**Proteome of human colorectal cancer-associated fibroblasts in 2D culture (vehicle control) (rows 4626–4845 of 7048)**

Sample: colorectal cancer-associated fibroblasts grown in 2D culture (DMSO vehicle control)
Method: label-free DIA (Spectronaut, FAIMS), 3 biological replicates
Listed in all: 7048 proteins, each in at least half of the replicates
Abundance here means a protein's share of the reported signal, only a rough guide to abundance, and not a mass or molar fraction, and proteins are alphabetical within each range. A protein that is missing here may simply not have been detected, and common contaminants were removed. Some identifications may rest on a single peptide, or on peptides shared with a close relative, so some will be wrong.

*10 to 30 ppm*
gene name	accession
ABCA6	Q8N139
ACBD5	Q5T8D3
ADCK5	Q3MIX3
ADGRL2	O95490
AGO3	Q9H9G7
AGTRAP	Q6RW13
ANAPC5	Q9UJX4
ANKLE2	Q86XL3
ANKRD44	Q8N8A2
AP5Z1	O43299
ARHGAP21	Q5T5U3
ARL2BP	Q9Y2Y0
ATG3	Q9NT62
ATXN7L3B	Q96GX2
B4GALT1	P15291
BAG1	Q99933
BAG5	Q9UL15
BBS7	Q8IWZ6
BCAS3	Q9H6U6
BRAF	P15056
BTN3A3	O00478
BUD13	Q9BRD0
C7orf25	Q9BPX7
CAB39L	Q9H9S4
CAMLG	P49069
CBX6	O95503
CCDC90B	Q9GZT6
CDAN1	Q8IWY9
CDH11	P55287
CDK17	Q00537
CELF2	O95319
CES2	O00748
CFAP20	Q9Y6A4
CHML	P26374
CIAO3	Q9H6Q4
CIBAR1	A1XBS5
CIC	Q96RK0
CNNM3	Q8NE01
COL6A3	P12111
COPS7B	Q9H9Q2
COQ5	Q5HYK3
CRELD2	Q6UXH1
CROCC	Q5TZA2
CSTF2	P33240
CUL9	Q8IWT3
DCUN1D5	Q9BTE7
DDX10	Q13206
DIDO1	Q9BTC0
DMAC2	Q9NW81
DNAH8	Q96JB1
DNAJA3	Q96EY1
DNAJC21	Q5F1R6
DUSP12	Q9UNI6
EDEM3	Q9BZQ6
EDIL3	O43854
EIF4E2	O60573
ELP4	Q96EB1
ERCC6L	Q2NKX8
FADS1	O60427
FAM171A2	A8MVW0
FAM234A	Q9H0X4
FAM98C	Q17RN3
FBXO38	Q6PIJ6
FGD4	Q96M96
FHIP1B	Q8N612
GABARAPL2	P60520
GATAD2A	Q86YP4
GCC2	Q8IWJ2
GHITM	Q9H3K2
GJA1	P17302
GK	P32189
GRK2	P25098
HAAO	P46952
HAT1	O14929
HCFC2	Q9Y5Z7
HERC5	Q9UII4
HMG20A	Q9NP66
HMGA1	P17096
HMGCS1	Q01581
HOMER1	Q86YM7
HPS3	Q969F9
HPS6	Q86YV9
HSCB	Q8IWL3
HSPG2	P98160
IDS	P22304
IFT172	Q9UG01
INTS4	Q96HW7
IPO11	Q9UI26
IRAK1	P51617
ISCU	Q9H1K1
ITGA4	P13612
KCTD9	Q7L273
KLHL42	Q9P2K6
KRIT1	O00522
LAMA5	O15230
LMF1	Q96S06
LOXL2	Q9Y4K0
LPIN1	Q14693
LRRFIP1	Q32MZ4
LYSMD2	Q8IV50
MAB21L2	Q9Y586
MAP1LC3B2/MAP1LC3B	A6NCE7
MAP3K7	O43318
MAP7D3	Q8IWC1
MDN1	Q9NU22
MED13L	Q71F56
MEX3D	Q86XN8
MIER1	Q8N108
MITF	O75030
MLH1	P40692
MLYCD	O95822
MMAA	Q8IVH4
MOCS3	O95396
MRPS33	Q9Y291
N4BP1	O75113
NAA30	Q147X3
NCBP3	Q53F19
NDUFA3	O95167
NEK1	Q96PY6
NGDN	Q8NEJ9
NKIRAS2	Q9NYR9
NOM1	Q5C9Z4
NSMCE3	Q96MG7
NT5C3B	Q969T7
NTAN1	Q96AB6
ORC5	O43913
ORMDL3	Q8N138
PAMR1	Q6UXH9
PARL	Q9H300
PDE8A	O60658
PEX11B	O96011
PHF3	Q92576
PHYH	O14832
PHYHD1	Q5SRE7
PI4K2B	Q8TCG2
PIK3C2B	O00750
PIP4P2	Q8N4L2
PKP2	Q99959
PLD2	O14939
POLR1F	Q3B726
PPHLN1	Q8NEY8
PPIL4	Q8WUA2
PPP1R13L	Q8WUF5
PUS7	Q96PZ0
QRSL1	Q9H0R6
QSOX2	Q6ZRP7
RAB28	P51157
RAB30	Q15771
RFC1	P35251
RFXANK	O14593
RGS20	O76081
RHOB	P62745
RHOBTB3	O94955
RICTOR	Q6R327
RNASEH2B	Q5TBB1
RNGTT	O60942
ROBO1	Q9Y6N7
SAMD4B	Q5PRF9
SBNO1	A3KN83
SDHC	Q99643
SELENOO	Q9BVL4
SEPHS2	Q99611
SERINC5	Q86VE9
SFSWAP	Q12872
SHCBP1	Q8NEM2
SLC35E1	Q96K37
SLC38A2	Q96QD8
SLC38A9	Q8NBW4
SLC9A6	Q92581
SMARCA2	P51531
SMDT1	Q9H4I9
SPAST	Q9UBP0
SRXN1	Q9BYN0
STAM2	O75886
STARD3NL	O95772
STIM2	Q9P246
STX16	O14662
SUDS3	Q9H7L9
SYPL1	Q16563
TAMM41	Q96BW9
TAOK2	Q9UL54
TATDN3	Q17R31
TEFM	Q96QE5
TGFBR1	P36897
TGFBRAP1	Q8WUH2
THAP11	Q96EK4
TIMM29	Q9BSF4
TK2	O00142
TMEM160	Q9NX00
TMEM161A	Q9NX61
TMEM259	Q4ZIN3
TMEM63A	O94886
TRIM65	Q6PJ69
TRPM4	Q8TD43
TSC22D2	O75157
TTC7A	Q9ULT0
TTC7B	Q86TV6
TXLNG	Q9NUQ3
UBA5	Q9GZZ9
UBE2T	Q9NPD8
USP13	Q92995
USP19	O94966
USP25	Q9UHP3
VHL	P40337
VMA12	Q8N511
VPS50	Q96JG6
WDFY3	Q8IZQ1
WDR33	Q9C0J8
XAF1	Q6GPH4
XPNPEP3	Q9NQH7
XPO6	Q96QU8
ZBTB7A	O95365
ZDHHC20	Q5W0Z9
ZFY/ZFX	P08048
ZMIZ1	Q9ULJ6
ZMYM3	Q14202
ZMYND11	Q15326
ZNF787	Q6DD87
ZNFX1	Q9P2E3
ZZEF1	O43149